Title: BP3575 (Exported protein), Bordetella pertussis

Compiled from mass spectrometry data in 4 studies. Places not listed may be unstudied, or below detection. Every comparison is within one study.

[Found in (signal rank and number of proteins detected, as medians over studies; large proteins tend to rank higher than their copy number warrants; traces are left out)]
cultured cells	no. 510 of 1400 (3 studies, 120 to 740)

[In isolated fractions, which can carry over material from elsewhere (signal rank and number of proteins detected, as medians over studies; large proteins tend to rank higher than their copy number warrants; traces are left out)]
cultured cells, culture medium	no. 33 of 710 (1 study)

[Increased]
hfq deletion vs wild type, both in iron-replete medium [Bordetella pertussis Tohama I cultured in Steiner-Scholte medium]: 1.9x (n=4)
RisR (BP3222) deletion vs wild type, both under virulent non-modulating conditions [Bordetella pertussis Tohama I cells grown in Stainer-Scholte medium]: 2.1x (n=5)

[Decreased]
hfq deletion vs wild type, both in iron-depleted medium [Bordetella pertussis Tohama I cultured in Steiner-Scholte medium]: 1.8x (n=4)
iron-depleted vs iron-replete medium, wild type [Bordetella pertussis Tohama I cultured in Steiner-Scholte medium]: 3x (n=4)
iron-depleted vs iron-replete medium, hfq mutant [Bordetella pertussis Tohama I cultured in Steiner-Scholte medium]: 11x (n=4)
18 h 45 min vs 12 h of batch culture [Bordetella pertussis Tohama I cells from batch bioreactor cultures in chemically defined Stainer-Scholte-derived medium]: 1.6x (n=3)
50 mM MgSO4 modulating conditions vs non-modulating conditions, in wild type [Bordetella pertussis Tohama I cells grown in Stainer-Scholte medium]: 2.2x (n=5)